**Protein npp-24 (npp-24) in Caenorhabditis elegans**

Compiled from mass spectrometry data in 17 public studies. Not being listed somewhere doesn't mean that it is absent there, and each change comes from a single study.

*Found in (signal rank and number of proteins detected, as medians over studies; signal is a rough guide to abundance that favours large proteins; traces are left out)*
• gonad | rank 1300 of 2500 (1 study)
• whole animal | rank 2000 of 5500 (2 studies, 1700 to 2200)
• young adult | rank 2100 of 5200 (2 studies, 1800 to 2300)
• L4 larva | rank 2700 of 6000 (1 study)
• whole organism | rank 2600 of 4500 (5 studies, 2400 to 3400)
• whole body | rank 3200 of 5200 (6 studies, 2200 to 3300)

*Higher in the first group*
• cisplatin (300 ug/ml, 6 h) vs untreated, in 1-day-old adult Caenorhabditis elegans wild-type worms: 1.3× (n=4)

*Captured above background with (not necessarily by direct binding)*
• TurboID::NPP-14 pull-down vs TurboID::PIE-1 3'UTR control, in TurboID proximity-labelling pull-downs from adult Caenorhabditis elegans: 11× (n=3)

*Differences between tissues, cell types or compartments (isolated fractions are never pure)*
• gonad vs intestine, tissue pooled from five worms, in Caenorhabditis elegans: 11× higher (n=4)